Fv1 – Friend virus susceptibility 1 in Rattus norvegicus

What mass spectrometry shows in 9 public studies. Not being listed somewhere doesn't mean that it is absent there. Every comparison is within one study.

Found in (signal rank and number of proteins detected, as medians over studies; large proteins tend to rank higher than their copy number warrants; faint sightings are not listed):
oligodendrocyte precursor cells [rank 1400 of 3400 (1 study)]
Sertoli cells [rank 2800 of 4400 (1 study)]
hippocampus [rank 4100 of 8500 (2 studies, 3400 to 4800)]
cortical neurons [rank 3100 of 4700 (1 study)]
INS-1 cells [rank 3200 of 4600 (1 study)]
INS-1E cells [rank 5300 of 10000 (1 study)]
primitive heart tube [rank 4600 of 7100 (1 study)]
heart primordium [rank 4700 of 7200 (1 study)]

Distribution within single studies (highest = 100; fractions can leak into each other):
fractions of INS-1E cells: nucleus 100, cytoplasm 88, whole 47, membranes 33

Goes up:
Tbx18 transduction vs GFP transduction [neonatal rat ventricular myocytes in culture]: 1.4× (n=5)

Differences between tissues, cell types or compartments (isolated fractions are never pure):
membrane fraction vs total lysate [Rattus norvegicus INS-1E cells]: 1.6× lower (n=3)
nucleus vs total lysate [Rattus norvegicus INS-1E cells]: 2× higher (n=3)